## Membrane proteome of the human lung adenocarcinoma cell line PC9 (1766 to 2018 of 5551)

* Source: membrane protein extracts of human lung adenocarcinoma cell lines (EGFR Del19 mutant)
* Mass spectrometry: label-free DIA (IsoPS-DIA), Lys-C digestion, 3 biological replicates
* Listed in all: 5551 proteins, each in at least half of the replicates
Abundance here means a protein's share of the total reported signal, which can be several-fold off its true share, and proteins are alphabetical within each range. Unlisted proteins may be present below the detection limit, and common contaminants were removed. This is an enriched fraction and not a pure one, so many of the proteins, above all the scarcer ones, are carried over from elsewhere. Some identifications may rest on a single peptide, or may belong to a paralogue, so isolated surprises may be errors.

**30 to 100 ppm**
* ABCG2 – Broad substrate specificity ATP-binding cassette transporter ABCG2 | annotated in: cell membrane and apical cell membrane
* ADAD2 – Adenosine deaminase domain-containing protein 2 | annotated in: nucleus and cytoplasm
* ADAM9 – Disintegrin and metalloproteinase domain-containing protein 9 | annotated in: cell membrane and secreted
* ADAR – Double-stranded RNA-specific adenosine deaminase | annotated in: cytoplasm and nucleus
* ADGRA3 – Adhesion G protein-coupled receptor A3 | annotated in: membrane
* ALDOB – Fructose-bisphosphate aldolase B | annotated in: cytoplasm and cytosol
* ALG6 – Dolichyl pyrophosphate Man9GlcNAc2 alpha-1,3-glucosyltransferase | annotated in: endoplasmic reticulum
* ALYREF – THO complex subunit 4 | annotated in: nucleus and cytoplasm
* ANK3 – Ankyrin-3 | annotated in: cytoplasm and cytoskeleton
* ANLN – Anillin | annotated in: nucleus and cytoplasm
* AP2A2 – AP-2 complex subunit alpha-2 | annotated in: cell membrane and membrane
* AREL1 – Apoptosis-resistant E3 ubiquitin protein ligase 1
* ARF4 – ADP-ribosylation factor 4 | annotated in: Golgi and membrane
* ARF5 – ADP-ribosylation factor 5 | annotated in: Golgi and cytoplasm
* ARFGAP2 – ADP-ribosylation factor GTPase-activating protein 2 | annotated in: cytoplasm and Golgi
* ARHGAP1 – Rho GTPase-activating protein 1 | annotated in: cytoplasm
* ARPC3 – Actin-related protein 2/3 complex subunit 3 | annotated in: cytoplasm and cytoskeleton
* ARV1 – Protein ARV1 | annotated in: endoplasmic reticulum
* ATP6V1E1 – V-type proton ATPase subunit E 1 | annotated in: apical cell membrane and cytoplasmic vesicle
* ATP7A – Copper-transporting ATPase 1 | annotated in: Golgi and cell membrane
* ATPAF1 – ATP synthase mitochondrial F1 complex assembly factor 1 | annotated in: mitochondrion
* B4GALT7 – Beta-1,4-galactosyltransferase 7 | annotated in: Golgi
* BCLAF1 – Bcl-2-associated transcription factor 1 | annotated in: cytoplasm and nucleus
* CAMLG – Guided entry of tail-anchored proteins factor CAMLG | annotated in: endoplasmic reticulum
* CBX4 – E3 SUMO-protein ligase CBX4 | annotated in: nucleus
* CCAR2 – Cell cycle and apoptosis regulator protein 2 | annotated in: nucleus and cytoplasm
* CCDC127 – Coiled-coil domain-containing protein 127
* CDC42BPB – Serine/threonine-protein kinase MRCK beta | annotated in: cytoplasm and cell membrane
* CDK5RAP3 – CDK5 regulatory subunit-associated protein 3 | annotated in: endoplasmic reticulum and cytoplasm
* CHCHD2 – Coiled-coil-helix-coiled-coil-helix domain-containing protein 2 | annotated in: nucleus and mitochondrion
* CHD3 – Chromodomain-helicase-DNA-binding protein 3 | annotated in: nucleus and pml body
* CHST14 – Carbohydrate sulfotransferase 14 | annotated in: Golgi
* CLIC1 – Chloride intracellular channel protein 1 | annotated in: nucleus and cytoplasm
* CLN6 – Ceroid-lipofuscinosis neuronal protein 6 | annotated in: endoplasmic reticulum
* CLSTN1 – Calsyntenin-1 | annotated in: postsynaptic cell membrane and endoplasmic reticulum
* CLU – Clusterin | annotated in: secreted and cytoplasm
* CNOT1 – CCR4-NOT transcription complex subunit 1 | annotated in: cytoplasm and p-body
* COL6A1 – Collagen alpha-1(VI) chain | annotated in: secreted and extracellular space
* COQ6 – Ubiquinone biosynthesis monooxygenase COQ6, mitochondrial | annotated in: mitochondrion and Golgi
* CPNE8 – Copine-8
* CPOX – Oxygen-dependent coproporphyrinogen-III oxidase, mitochondrial | annotated in: mitochondrion
* CSDE1 – Cold shock domain-containing protein E1 | annotated in: cytoplasm and stress granule
* CSNK1A1 – Casein kinase I isoform alpha | annotated in: cytoplasm and cytoskeleton
* CTNNBL1 – Beta-catenin-like protein 1 | annotated in: nucleus and cytoplasm
* CTSB – Cathepsin B | annotated in: lysosome and melanosome
* DBNL – Drebrin-like protein | annotated in: cytoplasm and cytoskeleton
* DHODH – Dihydroorotate dehydrogenase (quinone), mitochondrial | annotated in: mitochondrion
* DLG5 – Disks large homolog 5 | annotated in: cell junction and cell membrane
* DMAC2L – ATP synthase subunit s, mitochondrial | annotated in: mitochondrion
* DNM3 – Dynamin-3 | annotated in: cytoplasm and cytoskeleton
* DOCK7 – Dedicator of cytokinesis protein 7 | annotated in: cell projection and axon
* DRAM2 – DNA damage-regulated autophagy modulator protein 2 | annotated in: lysosome and photoreceptor inner segment
* DYNC1LI1 – Cytoplasmic dynein 1 light intermediate chain 1 | annotated in: cytoplasm and chromosome
* DYSF – Dysferlin | annotated in: cell membrane and sarcolemma
* ECHDC1 – Ethylmalonyl-CoA decarboxylase | annotated in: cytoplasm and cytosol
* ECI2 – Enoyl-CoA delta isomerase 2 | annotated in: mitochondrion and peroxisome
* EDEM1 – ER degradation-enhancing alpha-mannosidase-like protein 1 | annotated in: endoplasmic reticulum
* EFHD2 – EF-hand domain-containing protein D2 | annotated in: membrane raft
* EIF2AK3 – Eukaryotic translation initiation factor 2-alpha kinase 3 | annotated in: endoplasmic reticulum
* ELAC2 – Zinc phosphodiesterase ELAC protein 2 | annotated in: mitochondrion and nucleus
* ELOVL5 – Very long chain fatty acid elongase 5 | annotated in: endoplasmic reticulum and cell projection
* ELOVL7 – Very long chain fatty acid elongase 7 | annotated in: endoplasmic reticulum
* EPB41L3 – Band 4.1-like protein 3 | annotated in: cytoplasm and cytoskeleton
* ERAL1 – GTPase Era, mitochondrial | annotated in: mitochondrion
* EXOC5 – Exocyst complex component 5 | annotated in: cytoplasm and midbody
* EXOC7 – Exocyst complex component 7 | annotated in: cytoplasm and cytosol
* F2RL1 – Proteinase-activated receptor 2 | annotated in: cell membrane
* FAM98B – Protein FAM98B | annotated in: nucleus and cytoplasm
* FAT1 – Protocadherin Fat 1 | annotated in: cell membrane and nucleus
* FBXO28 – F-box only protein 28 | annotated in: chromosome and centromere
* FMNL3 – Formin-like protein 3 | annotated in: cytoplasm and cell membrane
* FRMD5 – FERM domain-containing protein 5 | annotated in: membrane and cell junction
* GABARAPL2 – Gamma-aminobutyric acid receptor-associated protein-like 2 | annotated in: cytoplasmic vesicle and autophagosome
* GBF1 – Golgi-specific brefeldin A-resistance guanine nucleotide exchange factor 1 | annotated in: Golgi and endoplasmic reticulum
* GFPT1 – Glutamine--fructose-6-phosphate aminotransferase [isomerizing] 1
* GNS – N-acetylglucosamine-6-sulfatase | annotated in: lysosome
* GPATCH4 – G patch domain-containing protein 4
* GPRC5B – G-protein coupled receptor family C group 5 member B | annotated in: cell membrane and cytoplasmic vesicle membrane
* GRAMD4 – GRAM domain-containing protein 4 | annotated in: mitochondrion and endoplasmic reticulum
* GTPBP10 – GTP-binding protein 10 | annotated in: nucleus and nucleolus
* GTPBP6 – Putative GTP-binding protein 6
* H2AZ1 – Histone H2A.Z | annotated in: nucleus and chromosome
* HARS1 – Histidine--tRNA ligase, cytoplasmic | annotated in: cytoplasm
* HBS1L – HBS1-like protein | annotated in: cytoplasm
* HCFC1 – Host cell factor 1 | annotated in: cytoplasm and nucleus
* HDLBP – Vigilin | annotated in: cytoplasm and nucleus
* HIBADH – 3-hydroxyisobutyrate dehydrogenase, mitochondrial | annotated in: mitochondrion
* HIGD2A – HIG1 domain family member 2A, mitochondrial | annotated in: mitochondrion
* HKDC1 – Hexokinase HKDC1 | annotated in: cytoplasm and mitochondrion
* HSD17B7 – 3-keto-steroid reductase/17-beta-hydroxysteroid dehydrogenase 7 | annotated in: endoplasmic reticulum
* IER3IP1 – Immediate early response 3-interacting protein 1 | annotated in: endoplasmic reticulum
* IFNGR1 – Interferon gamma receptor 1 | annotated in: cell membrane
* IKBKB – Inhibitor of nuclear factor kappa-B kinase subunit beta | annotated in: cytoplasm and nucleus
* IL13RA1 – Interleukin-13 receptor subunit alpha-1 | annotated in: membrane
* IL1RAP – Interleukin-1 receptor accessory protein | annotated in: cell membrane and secreted
* IMMP1L – Mitochondrial inner membrane protease subunit 1 | annotated in: mitochondrion
* INSR – Insulin receptor | annotated in: cell membrane and late endosome
* ITCH – E3 ubiquitin-protein ligase Itchy homolog | annotated in: cell membrane and cytoplasm
* ITM2B – Integral membrane protein 2B | annotated in: Golgi and cell membrane
* JKAMP – JNK1/MAPK8-associated membrane protein | annotated in: endoplasmic reticulum
* KATNAL2 – Katanin p60 ATPase-containing subunit A-like 2 | annotated in: cytoplasm and cytoskeleton
* KIRREL1 – Kin of IRRE-like protein 1 | annotated in: cell membrane
* LASP1 – LIM and SH3 domain protein 1 | annotated in: cytoplasm and cell cortex
* LETMD1 – LETM1 domain-containing protein 1 | annotated in: mitochondrion and nucleus
* LLGL2 – LLGL scribble cell polarity complex component 2 | annotated in: cytoplasm
* LPAR1 – Lysophosphatidic acid receptor 1 | annotated in: cell surface and cell membrane
* LRP5 – Low-density lipoprotein receptor-related protein 5 | annotated in: membrane and endoplasmic reticulum
* MAP1B – Microtubule-associated protein 1B | annotated in: cytoplasm and cytoskeleton
* MCUB – Calcium uniporter regulatory subunit MCUb, mitochondrial | annotated in: mitochondrion
* MEAK7 – MTOR-associated protein MEAK7 | annotated in: membrane and cytoplasm
* MFAP3L/MFAP3 – Microfibrillar-associated protein 3-like | annotated in: cell membrane and nucleus
* MFSD14B – Hippocampus abundant transcript-like protein 1 | annotated in: membrane
* MGAT5 – Alpha-1,6-mannosylglycoprotein 6-beta-N-acetylglucosaminyltransferase A | annotated in: Golgi and secreted
* MGRN1 – E3 ubiquitin-protein ligase MGRN1 | annotated in: early endosome and cytoplasm
* MIGA2 – Mitoguardin 2 | annotated in: mitochondrion
* MME – Neprilysin | annotated in: cell membrane
* MOSPD1 – Motile sperm domain-containing protein 1 | annotated in: endoplasmic reticulum and Golgi
* MRPL1 – Large ribosomal subunit protein uL1m | annotated in: mitochondrion
* MRPL16 – Large ribosomal subunit protein uL16m | annotated in: mitochondrion
* MRPL28 – Large ribosomal subunit protein bL28m | annotated in: mitochondrion
* MRPL49 – Large ribosomal subunit protein mL49 | annotated in: mitochondrion
* MRPL51 – Large ribosomal subunit protein mL51 | annotated in: mitochondrion
* MRPL9 – Large ribosomal subunit protein bL9m | annotated in: mitochondrion
* MRPS10 – Small ribosomal subunit protein uS10m | annotated in: mitochondrion
* MRPS23 – Small ribosomal subunit protein mS23 | annotated in: mitochondrion
* MRPS27 – Small ribosomal subunit protein mS27 | annotated in: cytoplasm and mitochondrion
* MRS2 – Magnesium transporter MRS2 homolog, mitochondrial | annotated in: mitochondrion
* MSH2 – DNA mismatch repair protein Msh2 | annotated in: nucleus and chromosome
* MSLN – Mesothelin | annotated in: cell membrane and Golgi
* MT-CO3 – Cytochrome c oxidase subunit 3 | annotated in: mitochondrion
* MTARC1 – Mitochondrial amidoxime-reducing component 1 | annotated in: mitochondrion and membrane
* MUL1 – Mitochondrial ubiquitin ligase activator of NFKB 1 | annotated in: mitochondrion and peroxisome
* MYL6 – Myosin light polypeptide 6
* NCAPD2 – Condensin complex subunit 1 | annotated in: nucleus and cytoplasm
* NDUFA7 – NADH dehydrogenase [ubiquinone] 1 alpha subcomplex subunit 7 | annotated in: mitochondrion
* NDUFAF1 – Complex I intermediate-associated protein 30, mitochondrial | annotated in: mitochondrion
* NEK9 – Serine/threonine-protein kinase Nek9 | annotated in: cytoplasm and nucleus
* NFS1 – Cysteine desulfurase | annotated in: mitochondrion and cytoplasm
* NFXL1 – NF-X1-type zinc finger protein NFXL1 | annotated in: membrane
* NHERF2 – Na(+)/H(+) exchange regulatory cofactor NHE-RF2 | annotated in: endomembrane system and nucleus
* NKRF – NF-kappa-B-repressing factor | annotated in: nucleus and nucleolus
* NLN – Neurolysin, mitochondrial | annotated in: mitochondrion and cytoplasm
* NME2 – Nucleoside diphosphate kinase B | annotated in: cytoplasm and cell projection
* NOP16 – Nucleolar protein 16 | annotated in: nucleus and nucleolus
* NOP53 – Ribosome biogenesis protein NOP53 | annotated in: nucleus and nucleolus
* NPEPPS – Puromycin-sensitive aminopeptidase | annotated in: cytoplasm and cytosol
* NUCB2 – Nucleobindin-2 | annotated in: Golgi and membrane
* NUP107 – Nuclear pore complex protein Nup107 | annotated in: nucleus and nuclear pore complex
* NUS1 – Dehydrodolichyl diphosphate synthase complex subunit NUS1 | annotated in: endoplasmic reticulum
* OMA1 – Metalloendopeptidase OMA1, mitochondrial | annotated in: mitochondrion
* OSMR – Oncostatin-M-specific receptor subunit beta | annotated in: membrane
* OSTM1 – Osteopetrosis-associated transmembrane protein 1 | annotated in: lysosome
* PABPC4 – Polyadenylate-binding protein 4 | annotated in: cytoplasm
* PACC1 – Proton-activated chloride channel | annotated in: cell membrane
* PACSIN2 – Protein kinase C and casein kinase substrate in neurons protein 2 | annotated in: cytoplasm and cytoskeleton
* PAK4 – Serine/threonine-protein kinase PAK 4 | annotated in: cytoplasm
* PARP16 – Protein mono-ADP-ribosyltransferase PARP16 | annotated in: endoplasmic reticulum
* PBK – Lymphokine-activated killer T-cell-originated protein kinase
* PDS5A – Sister chromatid cohesion protein PDS5 homolog A | annotated in: nucleus
* PES1 – Pescadillo homolog | annotated in: nucleus and nucleolus
* PFKL – ATP-dependent 6-phosphofructokinase, liver type | annotated in: cytoplasm
* PHTF1 – Protein PHTF1 | annotated in: endoplasmic reticulum and Golgi
* PIGA – Phosphatidylinositol N-acetylglucosaminyltransferase subunit A | annotated in: endoplasmic reticulum
* PKN1 – Serine/threonine-protein kinase N1 | annotated in: cytoplasm and nucleus
* PKN2 – Serine/threonine-protein kinase N2 | annotated in: cytoplasm and nucleus
* PLEKHH3 – Pleckstrin homology domain-containing family H member 3
* POMK – Protein O-mannose kinase | annotated in: endoplasmic reticulum
* PPP1CA – Serine/threonine-protein phosphatase PP1-alpha catalytic subunit | annotated in: cytoplasm and nucleus
* PRC1 – Protein regulator of cytokinesis 1 | annotated in: nucleus and cytoplasm
* PRDX4 – Peroxiredoxin-4 | annotated in: cytoplasm and endoplasmic reticulum
* PRKACA – cAMP-dependent protein kinase catalytic subunit alpha | annotated in: cytoplasm and cell membrane
* PRKAR1B – cAMP-dependent protein kinase type I-beta regulatory subunit | annotated in: cell membrane
* PRKCA – Protein kinase C alpha type | annotated in: cytoplasm and cell membrane
* PRKCD – Protein kinase C delta type | annotated in: cytoplasm and perinuclear region
* PRORP – Mitochondrial ribonuclease P catalytic subunit | annotated in: mitochondrion
* PRPS1 – Ribose-phosphate pyrophosphokinase 1
* PSMA3 – Proteasome subunit alpha type-3 | annotated in: cytoplasm and nucleus
* PSMD12 – 26S proteasome non-ATPase regulatory subunit 12
* PTGR1 – Prostaglandin reductase 1 | annotated in: cytoplasm
* PYGL – Glycogen phosphorylase, liver form | annotated in: cytoplasm and cytosol
* QARS1 – Glutamine--tRNA ligase | annotated in: cytoplasm and cytosol
* RAB4A – Ras-related protein Rab-4A | annotated in: membrane and cytoplasm
* RAB4B – Ras-related protein Rab-4B | annotated in: cell membrane and early endosome membrane
* RAD23B – UV excision repair protein RAD23 homolog B | annotated in: nucleus and cytoplasm
* RAET1L/ULBP2 – UL16-binding protein 6 | annotated in: cell membrane and endoplasmic reticulum
* RBM39 – RNA-binding protein 39 | annotated in: nucleus
* RDH14 – Retinol dehydrogenase 14
* RELL1 – RELT-like protein 1 | annotated in: cell membrane
* RHOBTB3 – Rho-related BTB domain-containing protein 3 | annotated in: Golgi
* RIF1 – Telomere-associated protein RIF1 | annotated in: nucleus and chromosome
* RNF213 – E3 ubiquitin-protein ligase RNF213 | annotated in: cytoplasm and cytosol
* RPS27L – Ribosomal protein eS27-like
* RTRAF – RNA transcription, translation and transport factor protein | annotated in: nucleus and cytoplasm
* SCD5 – Stearoyl-CoA desaturase 5 | annotated in: endoplasmic reticulum
* SCYL1 – N-terminal kinase-like protein | annotated in: cytoplasm and cytoskeleton
* SDHB – Succinate dehydrogenase [ubiquinone] iron-sulfur subunit, mitochondrial | annotated in: mitochondrion
* SIGIRR – Single Ig IL-1-related receptor | annotated in: membrane
* SLC11A2 – Natural resistance-associated macrophage protein 2 | annotated in: early endosome membrane and apical cell membrane
* SLC25A40 – Mitochondrial glutathione transporter SLC25A40 | annotated in: mitochondrion
* SLC30A9 – Proton-coupled zinc antiporter SLC30A9, mitochondrial | annotated in: mitochondrion and nucleus
* SLC35B1 – Solute carrier family 35 member B1 | annotated in: endoplasmic reticulum
* SLC37A3 – Sugar phosphate exchanger 3 | annotated in: endoplasmic reticulum and lysosome
* SLC38A3 – Sodium-coupled neutral amino acid transporter 3 | annotated in: cell membrane and basolateral cell membrane
* SLCO4A1 – Solute carrier organic anion transporter family member 4A1 | annotated in: cell membrane
* SMCHD1 – Structural maintenance of chromosomes flexible hinge domain-containing protein 1 | annotated in: chromosome
* SMIM15 – Small integral membrane protein 15 | annotated in: membrane
* SNRNP40 – U5 small nuclear ribonucleoprotein 40 kDa protein | annotated in: nucleus
* SRP72 – Signal recognition particle subunit SRP72 | annotated in: cytoplasm and endoplasmic reticulum
* SRP9 – Signal recognition particle 9 kDa protein | annotated in: cytoplasm
* SRRT – Serrate RNA effector molecule homolog | annotated in: nucleus and nucleoplasm
* SRSF1 – Serine/arginine-rich splicing factor 1 | annotated in: cytoplasm and nucleus
* SRSF2 – Serine/arginine-rich splicing factor 2 | annotated in: nucleus and nucleoplasm
* ST13 – Hsc70-interacting protein | annotated in: cytoplasm
* ST14 – Suppressor of tumorigenicity 14 protein | annotated in: membrane
* STRA6 – Receptor for retinol uptake STRA6 | annotated in: cell membrane
* TARS1 – Threonine--tRNA ligase 1, cytoplasmic | annotated in: cytoplasm
* THOC3 – THO complex subunit 3 | annotated in: nucleus
* TJP1 – Tight junction protein 1 | annotated in: cell membrane and cell junction
* TJP2 – Tight junction protein 2 | annotated in: cell junction and adherens junction
* TMCC1 – Transmembrane and coiled-coil domains protein 1 | annotated in: endoplasmic reticulum
* TMEM11 – Transmembrane protein 11, mitochondrial | annotated in: mitochondrion
* TMEM120B – Transmembrane protein 120B | annotated in: nucleus
* TMEM161B – Transmembrane protein 161B | annotated in: cell membrane
* TMEM168 – Transmembrane protein 168 | annotated in: nucleus
* TMEM245 – Transmembrane protein 245 | annotated in: membrane
* TMEM51 – Transmembrane protein 51 | annotated in: membrane
* TMEM70 – Transmembrane protein 70, mitochondrial | annotated in: mitochondrion
* TMPPE – Transmembrane protein with metallophosphoesterase domain | annotated in: membrane
* TMT1A – Thiol S-methyltransferase TMT1A | annotated in: lipid droplet and endoplasmic reticulum
* TNS3 – Tensin-3 | annotated in: cell junction and focal adhesion
* TOR1B – Torsin-1B | annotated in: endoplasmic reticulum and nucleus
* TPM4 – Tropomyosin alpha-4 chain | annotated in: cytoplasm and cytoskeleton
* TRIM33 – E3 ubiquitin-protein ligase TRIM33 | annotated in: nucleus
* TRIM59 – Tripartite motif-containing protein 59 | annotated in: endoplasmic reticulum
* TRIP12 – E3 ubiquitin-protein ligase TRIP12 | annotated in: nucleus and nucleoplasm
* TRIP13 – Pachytene checkpoint protein 2 homolog
* TSPAN9 – Tetraspanin-9 | annotated in: membrane
* TTC7A – Tetratricopeptide repeat protein 7A | annotated in: cytoplasm and cell membrane
* UBE2N/UBE2NL – Ubiquitin-conjugating enzyme E2 N | annotated in: nucleus and cytoplasm
* UBE3C – Ubiquitin-protein ligase E3C
* UQCC2 – Ubiquinol-cytochrome c reductase complex assembly factor 2 | annotated in: mitochondrion
* USP33 – Ubiquitin carboxyl-terminal hydrolase 33 | annotated in: cytoplasm and perinuclear region
* USP9X – Ubiquitin carboxyl-terminal hydrolase 9X | annotated in: cytoplasm and cytosol
* UTP20 – Small subunit processome component 20 homolog | annotated in: nucleus and nucleolus
* UXS1 – UDP-glucuronic acid decarboxylase 1 | annotated in: Golgi
* VAMP2/VAMP3 – Vesicle-associated membrane protein 2 | annotated in: cytoplasmic vesicle and secretory vesicle
* VANGL1 – Vang-like protein 1 | annotated in: cell membrane
* VASP – Vasodilator-stimulated phosphoprotein | annotated in: cytoplasm and cytoskeleton
* VPS26A – Vacuolar protein sorting-associated protein 26A | annotated in: cytoplasm and endosome membrane
* VTI1B – Vesicle transport through interaction with t-SNAREs homolog 1B | annotated in: early endosome membrane and late endosome membrane
* XPNPEP3 – Xaa-Pro aminopeptidase 3 | annotated in: mitochondrion and cytoplasm
* YIF1A – Protein YIF1A | annotated in: endoplasmic reticulum and Golgi
* ZC3HAV1 – Zinc finger CCCH-type antiviral protein 1 | annotated in: cytoplasm and nucleus